== Nubpl (Iron-sulfur cluster transfer protein NUBPL), Mus musculus ==

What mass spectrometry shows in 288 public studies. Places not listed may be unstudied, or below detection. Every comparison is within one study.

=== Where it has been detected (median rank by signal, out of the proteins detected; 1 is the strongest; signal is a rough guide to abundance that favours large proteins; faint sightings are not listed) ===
- oocytes and preimplantation embryos  no. 710 of 2600 (1 study)
- Y1 cells  no. 1200 of 3400 (1 study)
- gastrocnemius muscle  no. 1400 of 4300 (2 studies, 1200 to 1600)
- left ventricle  no. 1500 of 4800 (5 studies, 1300 to 2100)
- E0771 cells  no. 1800 of 6000 (1 study)
- late 2-cell embryo  no. 1800 of 5200 (2 studies, 1600 to 1900)
- Hepa 1-6 cells  no. 2300 of 7800 (1 study)
- heart left ventricle  no. 1700 of 4200 (3 studies, 850 to 1900)
- heart  no. 1600 of 4100 (24 studies, middle half 1400 to 1900)
- cardiomyocytes  no. 2000 of 5800 (2 studies, 1700 to 2300)
- mini-oocytes  no. 2000 of 6000 (1 study)
- sperm  no. 1700 of 4200 (3 studies, 1600 to 2600)
- liver-recruited macrophages  no. 1800 of 4600 (1 study)
- hepatocytes  no. 2300 of 7100 (2 studies, 1400 to 3100)
- late 1-cell embryo  no. 2000 of 5200 (2 studies, 1900 to 2100)
- quadriceps muscle  no. 1900 of 4700 (2 studies, 1400 to 2400)
- MII oocytes  no. 2000 of 5200 (2 studies)
- right ventricle  no. 2000 of 4900 (3 studies, 1700 to 2100)
- kidney tubules  no. 2200 of 6100 (2 studies, 1800 to 2700)
- C2C12 myotubes  no. 2100 of 5300 (2 studies, 1900 to 2300)
- brown adipose tissue  no. 2000 of 4700 (7 studies, 1400 to 2800)
- gonadal white adipocytes  no. 2600 of 7600 (1 study)
- ovary  no. 2500 of 6900 (2 studies, 2400 to 2600)
- left atrium  no. 2200 of 5300 (2 studies, 1700 to 2800)
- hypothalamus  no. 2600 of 6700 (4 studies, 2100 to 4600)
- kidney  no. 2400 of 5800 (20 studies, middle half 2100 to 2600)
- CGR8 cells  no. 2500 of 6000 (1 study)
- KP-1 cells  no. 2000 of 3600 (1 study)
- full-grown oocytes  no. 2000 of 3800 (2 studies, 1700 to 2300)
- right atrium  no. 2500 of 5500 (2 studies, 1900 to 3000)
- muscle  no. 2000 of 3500 (1 study)
- 1-cell embryo  no. 1700 of 2500 (1 study)
- oocytes  no. 2100 of 3700 (3 studies, 1200 to 2100)
- glomerulus  no. 2700 of 6300 (3 studies, 2300 to 4000)
- dentate gyrus  no. 2400 of 4700 (1 study)
- visceral adipose tissue  no. 3400 of 8700 (1 study)
- granulosa cells  no. 2000 of 3200 (1 study)
- subcutaneous adipose tissue  no. 3400 of 8700 (1 study)
- blood progenitor cells  no. 3300 of 8300 (1 study)
- heart infarct border zone  no. 2000 of 2900 (1 study)
- liver  no. 2700 of 5400 (54 studies, middle half 2200 to 3100)
- adipose tissue  no. 3000 of 6500 (1 study)
- KPK cells  no. 2300 of 3700 (1 study)
- embryonic stem cells  no. 3100 of 6600 (10 studies, middle half 2500 to 4100)
- gastric epithelial cells  no. 2500 of 4400 (1 study)
- primary myoblasts  no. 3000 of 6000 (1 study)
- gonadal adipose tissue  no. 3100 of 6400 (1 study)
- pancreatic islets  no. 3300 of 7200 (4 studies, 2300 to 3900)
- colon epithelium (Mus musculus with Citrobacter rodentium)  no. 3100 of 6300 (1 study)
- hepatoma cells  no. 3700 of 8600 (1 study)
- blastocyst  no. 2900 of 5200 (2 studies, 2800 to 3000)
- LLC cells  no. 3000 of 5500 (1 study)
- astrocytes  no. 3400 of 6800 (2 studies, 3300 to 3600)
- pancreas  no. 3700 of 7900 (1 study)
- brain endothelial cells  no. 3100 of 5500 (3 studies, 2000 to 3100)
- soleus muscle  no. 2900 of 5000 (3 studies, 2900 to 3000)
- colon epithelial cells  no. 3700 of 7300 (2 studies, 3400 to 3900)
- brain  no. 3500 of 6300 (18 studies, middle half 2900 to 4200)
- hippocampus  no. 3600 of 6600 (9 studies, middle half 2900 to 4000)
- mIMCD3 cells  no. 3200 of 5400 (1 study)
- hematopoietic progenitor cells  no. 3600 of 6600 (1 study)
- NIH-3T3 cells  no. 3500 of 6200 (2 studies, 3300 to 3800)
- GT1-7 cells  no. 2900 of 4200 (1 study)
- embryo head  no. 3900 of 7400 (1 study)
- lung  no. 3700 of 6600 (6 studies, 2200 to 5800)
- retinal progenitor cells  no. 3100 of 4700 (1 study)
- testis  no. 4300 of 8900 (2 studies, 3300 to 5300)
- cultured hippocampal neurons  no. 3100 of 4400 (1 study)
- epididymal white adipose tissue  no. 3600 of 6200 (3 studies, 3200 to 4500)
- macrophages  no. 3400 of 5500 (2 studies, 3100 to 3700)
- primary neurons  no. 4400 of 9200 (1 study)
- stomach  no. 4000 of 7400 (2 studies, 3700 to 4200)
- MutuDC cells  no. 3800 of 6400 (1 study)
- cortical neurons  no. 4000 of 7000 (2 studies, 2700 to 5200)
- gastruloids  no. 3500 of 5500 (1 study)
- B16-F10 cells  no. 4100 of 7400 (1 study)
- pancreatic epithelial cells  no. 3500 of 5400 (1 study)
- microglia  no. 3900 of 6700 (4 studies, 3400 to 6700)
- small cell lung cancer cells  no. 3600 of 5700 (1 study)
- cerebral cortex  no. 3900 of 6800 (7 studies, 1800 to 5400)
- dorsal root ganglion  no. 4500 of 8800 (2 studies, 4400 to 4600)
- cultured microglia  no. 4100 of 7000 (1 study)
- embryonic fibroblasts  no. 4200 of 7300 (6 studies, 3400 to 5600)
- neural retina  no. 3900 of 6200 (2 studies, 3200 to 4600)
- diaphragm  no. 3800 of 6100 (1 study)
- IMG microglial cells  no. 4300 of 7700 (2 studies, 4100 to 4600)
- retina  no. 4300 of 7500 (2 studies, 4100 to 4500)
- J774A.1 cells  no. 3800 of 5900 (1 study)
- pluripotent stem cells  no. 4100 of 7000 (1 study)
- subcutaneous white adipose tissue  no. 4200 of 7100 (2 studies, 3200 to 5200)
- immortalized bone marrow-derived macrophages  no. 3700 of 5600 (2 studies, 3300 to 4100)
- activated B cells  no. 4400 of 7800 (2 studies, 4300 to 4500)
- Neuro-2a cells  no. 4300 of 7200 (2 studies, 4200 to 4300)
- CD4+ T cells  no. 4300 of 7400 (3 studies, 2800 to 4400)
- CD8+ T cells  no. 4300 of 7100 (5 studies, 2900 to 5000)
- large intestine  no. 4300 of 7300 (1 study)
- BV-2 cells  no. 4300 of 7100 (2 studies, 3900 to 4600)
- colon  no. 4100 of 6600 (2 studies, 1900 to 6400)
- striatum  no. 4000 of 6100 (6 studies, 3100 to 5200)
- LM3 cells  no. 3900 of 5800 (1 study)
- bone marrow inflammatory monocytes  no. 4200 of 6700 (1 study)
- hippocampal neurons  no. 4600 of 8000 (1 study)
- pancreatic cancer cells  no. 4400 of 7100 (1 study)
- C2C12 cells  no. 4400 of 7200 (1 study)
- spleen  no. 4300 of 6600 (5 studies, 2300 to 5500)
- prefrontal cortex  no. 4300 of 6300 (2 studies, 4000 to 4500)
- liver sinusoidal endothelial cells  no. 4300 of 6500 (1 study)
- cardiac outflow tract  no. 4300 of 6200 (1 study)
- intestinal epithelial cells  no. 4700 of 7300 (1 study)
- cerebellum  no. 4700 of 6900 (1 study)
- thalamus  no. 5300 of 8800 (1 study)
- cytotoxic T cells  no. 4600 of 6600 (1 study)
- fibroblasts  no. 5200 of 7900 (1 study)
- glomeruli  no. 5700 of 9700 (1 study)
- bone marrow-derived macrophages  no. 5200 of 7800 (3 studies, 3500 to 5400)
- anterior presomitic mesoderm  no. 5400 of 7800 (1 study)

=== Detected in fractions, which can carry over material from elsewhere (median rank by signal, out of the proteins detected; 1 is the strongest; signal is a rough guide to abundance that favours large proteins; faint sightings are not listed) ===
- kidney, nuclear extract  no. 890 of 7200 (1 study)
- heart, mitochondria  no. 590 of 2100 (2 studies, 310 to 860)
- liver, nuclear extract  no. 1400 of 6500 (1 study)

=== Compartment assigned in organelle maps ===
- mitochondrion  liver, E14TG2a cells

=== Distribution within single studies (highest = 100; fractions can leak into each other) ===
- left ventricle 100, right ventricle 82, left atrium 49, right atrium 39
- kidney 100, liver 68, brain 51
- kidney 100, lung 28, spleen 20
- heart 100, liver 74, kidney 72, subcutaneous white adipose tissue 49, down to bone marrow 26

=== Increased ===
- anti-IgM + anti-CD40 (40 h) vs naive, in B cells purified from lymph nodes of adult C57BL/6 mice: 1.7x (n=3)
- anti-IgM + anti-CD40 + IL-4 (40 h) vs naive, in B cells purified from lymph nodes of adult C57BL/6 mice: 1.6x (n=3)
- anti-IgM + IL-4 (40 h) vs naive, in B cells purified from lymph nodes of adult C57BL/6 mice: 1.6x (n=3)
- Ybx1 shRNA knockdown vs non-targeting shRNA, in mouse Ba/F3 pro-B cells expressing JAK2 V617F: 1.9x (n=4)
- Compound 27 Elovl1 inhibitor (7 days) vs vehicle, in membrane fraction of bone marrow cells from INR leukemic mice co-cultured with bone marrow endothelial cells: 1.7x (n=3)
- 4 weeks vs 1 week of age, in brain of C57BL/6J mice: 1.8x (n=9)
- CYLD-deficient vs wild-type, day 3 of reprogramming, in mouse embryonic fibroblasts and early iPSC colonies during reprogramming with Yamanaka factors: 2.1x (n=3)
- CYLD-deficient vs wild-type, day 4 of reprogramming, in mouse embryonic fibroblasts and early iPSC colonies during reprogramming with Yamanaka factors: 2.3x (n=3)
- 72 h of epiblast-like cell induction vs untreated, in mouse embryonic stem cells (E14TG2a) differentiated towards epiblast-like cells: 1.5x (n=4)
- muscle-specific Taz knockout vs wild type, both on high-fat control diet, in gastrocnemius muscle of adult male mice: 1.5x (n=5)
- Ssbp1 knockout vs control, in ultrapure mitochondria isolated from hearts of 17-week-old mice: 1.3x (n=5)
- 4 weeks vs 1 week of age, in kidney of C57BL/6J mice: 2.3x (n=10)
- Slc33a1 knockout with empty vector vs Slc33a1 cDNA add-back, in Slc33a1 knockout KPK mouse lung cancer cells: 1.7x (n=3)
- IMT vs vehicle, both on a high-fat diet, in liver tissue of adult male C57BL/6N mice on a high-fat diet: 1.5x (n=3)
- 4 weeks vs 1 week of age, in liver of C57BL/6J mice: 1.7x (n=10)
- liver-specific Lonp1 knockout vs wild type, in liver of mice: 1.7x (n=3)
- high-fat diet vs low-fat diet, in liver of mice: 1.6x (n=5)
- siRNA knockdown vs negative control siRNA, in cultured NG2-positive pericytes from mouse skin: 2.7x (n=3)
- 24 h 2D culture of primary hepatocytes vs whole liver, in primary hepatocytes isolated from liver of adult male C57BL/6NTac mice and 2D-cultured vs liver of adult male C57BL/6NTac mice: 2.4x (n=8)
- zygotene vs leptotene spermatocytes, in sorted male germ cells from mouse testis: 2x (n=3)
- cold (5 °C) vs thermoneutral (30 °C), 3 weeks, in subcutaneous white adipose tissue of male C57BL/6J mice: 1.9x (n=5)
- 5% protein vs 20% protein diet, both high-carbohydrate, wild type, in white adipose tissue of mice: 1.9x (n=4)

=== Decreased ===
- blastocyst vs full-grown oocyte, in blastocysts from C57BL/6J female x PWK/PhJ male mice, cultured in vitro from 8-cell embryos vs full-grown oocytes of C57BL/6J female mice: 1.7x (n=2)
- germline Ucp1 knockout vs wild type, in brown adipose tissue of adult mice: 1.3x (n=8)
- wild-type C. rodentium-attached cells (6 dpi) vs uninfected, in EpCAM+ colonic epithelial cells sorted from distal colon of C57BL/6 mice: 1.7x (n=3)
- CRM12 C. rodentium-attached cells (6 dpi) vs uninfected, in EpCAM+ colonic epithelial cells sorted from distal colon of C57BL/6 mice: 1.5x (n=3)
- Usp30 knockout vs wild type, IL-2 maintained, in in vitro activated cytotoxic T lymphocytes from mouse, maintained in IL-2: 8.4x (n=4)
- Usp30 knockout vs wild type, both restimulated with anti-CD3 for 4.5 h, in in vitro activated cytotoxic T lymphocytes from mouse, maintained in IL-2: 7.2x (n=4)
- Usp30 knockout vs wild type, both restimulated with anti-CD3 for 4.5 h plus cycloheximide, in in vitro activated cytotoxic T lymphocytes from mouse, maintained in IL-2: 8.5x (n=4)
- 4 weeks high-fat diet then 4 weeks chow vs 8 weeks regular chow, in epididymal visceral white adipose tissue of mice: 2.6x (n=5)
- 48 h vs 0 h, in mouse embryonic stem cell-derived gastruloids: 1.8x (n=3)
- 72 h vs 0 h, in mouse embryonic stem cell-derived gastruloids: 2.1x (n=3)
- 120 h vs 0 h, in mouse embryonic stem cell-derived gastruloids: 1.9x (n=3)
- AAV wild-type Rbm20 vs PBS, in wild-type mice, in hearts of mice: 1.6x (n=4)
- CMTR1 conditional knockout (Emx1-Cre) vs wild type, in hippocampus of 10-week-old male mice: 1.3x (n=4)
- high-fat diet-induced obesity vs chow-fed control, in inguinal white adipose tissue of adult male C57BL/6J mice: 1.7x (n=5)
- wild-type Citrobacter rodentium infection vs uninfected, in intestinal epithelial cells isolated from the colon of mice: 1.5x (n=2)
- unilateral ureteral obstruction vs sham operation, in kidney of adult mice: quantified only in Sham (n=5)
- postnatal day 5 vs day 2, in oocytes isolated from mouse ovaries: 1.8x (n=6)
- Pkp2 conditional knockout vs control, in right ventricle of mice: 1.6x (n=5)
- high-fat diet, L-NAME and chronic hypoxia vs standard chow diet, in right ventricle of adult mice: 1.5x (n=4)

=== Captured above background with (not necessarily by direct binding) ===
- Tfam-FLAG vs wild-type anti-FLAG pull-down, high-salt buffer, in anti-FLAG pull-downs from crude mitochondria of heart of 13-week-old mice: quantified only in FLAG high salt (n=4)

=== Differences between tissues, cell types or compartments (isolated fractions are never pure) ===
- kidney vs brain, in Mus musculus: 2x higher (n=2)
- kidney vs brain, in Mus musculus: 1.3x higher (n=2)
- kidney vs liver, ZT4, in Mus musculus nuclear extract: 1.8x higher (n=3)
- kidney vs liver, ZT7, in Mus musculus nuclear extract: 1.6x higher (n=3)
- left atrium vs left ventricle, in heart tissue of mice: 2x lower (n=3)
- liver vs brain, in Mus musculus: 1.3x higher (n=2)
- lung vs kidney, in Mus musculus: 3.4x lower (n=3)
- lung vs liver, ZT7, in Mus musculus nuclear extract: 2.7x lower (n=3)
- lung vs liver, ZT10, in Mus musculus nuclear extract: 2.8x lower (n=3)
- right atrium vs right ventricle, in heart tissue of mice: 2.1x lower (n=3)